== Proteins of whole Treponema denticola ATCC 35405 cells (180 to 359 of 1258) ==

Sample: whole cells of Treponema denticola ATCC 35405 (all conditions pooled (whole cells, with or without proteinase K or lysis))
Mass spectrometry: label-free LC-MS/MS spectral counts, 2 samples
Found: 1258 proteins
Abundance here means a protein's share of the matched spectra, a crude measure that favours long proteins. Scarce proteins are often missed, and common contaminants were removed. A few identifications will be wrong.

Gene	Description	Abundance (%)
prs	ribose-phosphate diphosphokinase	0.14
TDE_1520	Hydro-lyase, tartrate/fumarate family, alpha subunit	0.14
TDE_0430	TPR domain protein	0.14
TDE_2672	TPR domain protein	0.14
recA	Protein RecA	0.14
TDE_2405	Metalloprotease TldD/E C-terminal domain-containing protein	0.14
purL	Phosphoribosylformylglycinamidine synthase subunit PurL	0.14
TDE_1511	Pathogen-specific surface antigen, putative	0.14
TDE_0846	DUF4954 domain-containing protein	0.14
nqrA	Ion-translocating oxidoreductase complex subunit C	0.14
TDE_1456	GGDEF domain protein	0.14
rplC	Large ribosomal subunit protein uL3	0.14
lpdA	Dihydrolipoyl dehydrogenase	0.14
hslU	ATP-dependent protease ATPase subunit HslU	0.14
TDE_0120	Coenzyme F420:L-glutamate ligase-like domain-containing protein	0.14
TDE_0408	Oxidoreductase, NAD-binding	0.14
TDE_1246	Lipoprotein, putative	0.14
TDE_0399	Zinc carboxypeptidase family protein	0.13
atpE	V-type ATP synthase subunit E	0.13
guaA	GMP synthase [glutamine-hydrolyzing]	0.13
gatB	Aspartyl/glutamyl-tRNA(Asn/Gln) amidotransferase subunit B	0.13
TDE_2296	VWFA domain-containing protein	0.13
TDE_0758	Iron compound ABC transporter, periplasmic iron compound-binding protein, putative	0.13
rny	Ribonuclease Y	0.13
TDE_1327	Uncharacterized protein	0.13
TDE_1642	Uncharacterized protein	0.13
arcA	Arginine deiminase	0.13
TDE_1309	Modulator of DNA gyrase family protein	0.13
pyrG	CTP synthase	0.13
TDE_2673	Outer membrane protein beta-barrel domain-containing protein	0.13
rplD	Large ribosomal subunit protein uL4	0.13
TDE_1915	Alcohol dehydrogenase, iron-containing	0.13
TDE_1741	peptidoglycan glycosyltransferase	0.13
metK	S-adenosylmethionine synthase	0.13
TDE_0182	ABC transporter, ATP-binding protein	0.13
dnaN	Beta sliding clamp	0.13
cheB	Protein-glutamate methylesterase/protein-glutamine glutaminase	0.13
TDE_1092	TPR domain protein	0.13
TDE_2058	DUF4198 domain-containing protein	0.13
TDE_0585	Uncharacterized protein	0.13
TDE_2244	Uncharacterized protein	0.12
TDE_0046	Formiminotransferase-cyclodeaminase family protein	0.12
TDE_2211	Lipoprotein	0.12
TDE_0603	Nucleotidyl transferase domain-containing protein	0.12
hutH	Histidine ammonia-lyase	0.12
TDE_2349	HEAT repeat domain-containing protein	0.12
citF	Citrate lyase alpha chain	0.12
TDE_0610	L-gulonate 3-dehydrogenase	0.12
proS	Proline--tRNA ligase	0.12
flgE	Flagellar hook protein FlgE	0.12
TDE_1414	Phosphonopyruvate decarboxylase, putative	0.12
pdp	thymidine phosphorylase	0.12
TDE_1483	Uncharacterized protein	0.12
TDE_2602	Outer membrane protein, putative	0.12
TDE_2433	Treponemal membrane protein, putative	0.12
rpoA	DNA-directed RNA polymerase subunit alpha	0.12
trxB	Thioredoxin reductase	0.12
TDE_1125	TPR domain protein	0.12
pfk	ATP-dependent 6-phosphofructokinase	0.12
TDE_2186	AMP-binding enzyme family protein	0.12
pheT	Phenylalanine--tRNA ligase beta subunit	0.12
TDE_2279	HD domain protein	0.12
gatA	Glutamyl-tRNA(Gln) amidotransferase subunit A	0.12
fliF	Flagellar M-ring protein FliF	0.12
TDE_0654	Peptidase, M20/M25/M40 family	0.12
TDE_1020	Dicarboxylate transporter, periplasmic dicarboxylate-binding protein, putative	0.11
nusA	Transcription termination/antitermination protein NusA	0.11
alaS	Alanine--tRNA ligase	0.11
TDE_0816	Peptidase, M20/M25/M40 family	0.11
mreB	Cell shape-determining protein MreB	0.11
gltX	Glutamate--tRNA ligase	0.11
TDE_1128	Uncharacterized protein	0.11
TDE_1050	KaiC-like domain-containing protein	0.11
TDE_1054	Methyl-accepting chemotaxis protein	0.11
TDE_0212	SsuA/THI5-like domain-containing protein	0.11
sppA	Signal peptide peptidase SppA	0.11
TDE_0752	Conserved domain protein	0.11
TDE_1584	Lipoprotein, putative	0.11
TDE_2647	lipoate--protein ligase	0.11
TDE_2756	Bacterial extracellular solute-binding protein, family 5	0.11
TDE_1398	Flagellar Assembly Protein A N-terminal region domain-containing protein	0.11
TDE_1372	Tetratricopeptide repeat protein	0.11
cysS	Cysteine--tRNA ligase	0.11
ddl	D-alanine--D-alanine ligase	0.11
TDE_0450	Peptidase, M20/M25/M40 family	0.11
TDE_2439	Uncharacterized protein	0.11
TDE_2115	HAMP domain protein	0.11
TDE_2222	Phospholipid/glycerol acyltransferase domain-containing protein	0.11
TDE_2281	LysM domain protein	0.11
TDE_2287	Peptidyl-prolyl cis-trans isomerase	0.11
TDE_0870	Phosphatase/nucleotidase	0.11
pntB	proton-translocating NAD(P)(+) transhydrogenase	0.11
fabF	3-oxoacyl-[acyl-carrier-protein] synthase 2	0.11
TDE_0955	LemA family protein	0.11
pyrBI	Protein PyrBI	0.11
TDE_0324	Lipoprotein	0.11
TDE_0993	Lipoprotein, putative	0.11
rplM	Large ribosomal subunit protein uL13	0.11
TDE_0664	OmpA family protein	0.11
argS	Arginine--tRNA ligase	0.11
rplE	Large ribosomal subunit protein uL5	0.11
rho	Transcription termination factor Rho	0.11
rpsQ	Small ribosomal subunit protein uS17	0.1
rpsC	Small ribosomal subunit protein uS3	0.1
TDE_0572	Conserved domain protein	0.1
TDE_0117	Lipoprotein, putative	0.1
TDE_1347	C4-type zinc ribbon domain-containing protein	0.1
TDE_0423	Lipoprotein	0.1
rpsH	Small ribosomal subunit protein uS8	0.1
infB	Translation initiation factor IF-2	0.1
TDE_2734	Uncharacterized protein	0.1
TDE_0601	Malonyl CoA-acyl carrier protein transacylase	0.1
rpsE	Small ribosomal subunit protein uS5	0.1
yidC	Membrane protein insertase YidC	0.1
TDE_0521	Carboxylesterase family protein	0.1
TDE_0803	Lipoprotein	0.1
TDE_0068	Peptidase, M20/M25/M40 family	0.1
TDE_1290	Haem-binding uptake Tiki superfamily ChaN domain-containing protein	0.1
gyrB	DNA gyrase subunit B	0.098
TDE_0017	Uncharacterized protein	0.098
TDE_2751	Uncharacterized protein	0.098
TDE_1404	Lipoprotein, putative	0.098
rplO	Large ribosomal subunit protein uL15	0.098
TDE_1217	Flagellar assembly protein FliH	0.098
citE	Citrate lyase, beta subunit	0.098
TDE_0096	NADH oxidase	0.098
adk	Adenylate kinase	0.098
TDE_1310	Modulator of DNA gyrase family protein	0.098
gyrA	DNA gyrase subunit A	0.098
serS	Serine--tRNA ligase	0.094
rpsG	Small ribosomal subunit protein uS7	0.094
ftsH	ATP-dependent zinc metalloprotease FtsH	0.094
TDE_1663	OmpA family protein	0.094
murE	UDP-N-acetylmuramyl-tripeptide synthetase	0.094
valS	Valine--tRNA ligase	0.094
TDE_0205	Adenylate/guanylate cyclase catalytic domain protein	0.094
TDE_1089	DUF4139 domain-containing protein	0.094
TDE_0114	Transcriptional regulator MntR	0.094
TDE_1941	Uncharacterized protein	0.094
TDE_1256	HD domain protein	0.094
TDE_1102	TPR domain protein	0.094
TDE_1284	Methyl-accepting chemotaxis protein, putative	0.094
TDE_2595	Uncharacterized protein	0.094
lon	Lon protease	0.094
TDE_2048	Uncharacterized protein	0.094
TDE_1024	MutL protein	0.094
rpsD	Small ribosomal subunit protein uS4	0.094
TDE_1068	Oligopeptide/dipeptide ABC transporter, ATP-binding protein	0.094
TDE_0174	Nicotinate phosphoribosyltransferase	0.094
TDE_0102	Cyclic nucleotide-binding protein	0.094
TDE_2714	Sulfatase-modifying factor enzyme-like domain-containing protein	0.09
fliM	Flagellar motor switch protein FliM	0.09
ychF	Ribosome-binding ATPase YchF	0.09
smc	Chromosome partition protein Smc	0.09
TDE_0996	Mannosylglycerate hydrolase MGH1-like glycoside hydrolase domain-containing protein	0.09
rplF	Large ribosomal subunit protein uL6	0.09
TDE_0619	Methyl-accepting chemotaxis protein	0.09
TDE_1237	Uncharacterized protein	0.09
TDE_2608	HTH cro/C1-type domain-containing protein	0.09
lysS	Lysine--tRNA ligase	0.09
lepA	Elongation factor 4	0.09
gdhA	Glutamate dehydrogenase	0.09
recQ	DNA helicase RecQ	0.09
TDE_2585	Methyl-accepting transducer domain-containing protein	0.09
TDE_0169	Methyl-accepting chemotaxis domain protein	0.09
TDE_0198	Asparaginase	0.09
TDE_2372	Thioredoxin domain-containing protein	0.09
TDE_1865	Peptidase, M16 family	0.086
rplN	Large ribosomal subunit protein uL14	0.086
TDE_0484	Methyl-accepting chemotaxis protein	0.086
dnaE	DNA polymerase III subunit alpha	0.086
secF	Protein-export membrane protein SecF	0.086
TDE_1687	TPR domain protein	0.086
TDE_1038	Conserved domain protein	0.086
TDE_0447	TPR domain protein	0.086
pcp	Pyrrolidone-carboxylate peptidase	0.086
TDE_1333	Protein HflC	0.086
rpsO	Small ribosomal subunit protein uS15	0.086
nagB	Glucosamine-6-phosphate deaminase	0.086
rplL	Large ribosomal subunit protein bL12	0.086